Title: 3-ketoacyl-CoA thiolase (NCU09646) in Neurospora crassa

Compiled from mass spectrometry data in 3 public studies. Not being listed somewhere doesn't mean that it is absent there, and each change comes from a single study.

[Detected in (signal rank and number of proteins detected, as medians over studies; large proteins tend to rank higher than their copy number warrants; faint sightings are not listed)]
mycelium | rank 370 of 3600 (1 study)
conidia | rank 460 of 3600 (1 study)
cultured cells | rank 840 of 3200 (2 studies, 480 to 1200)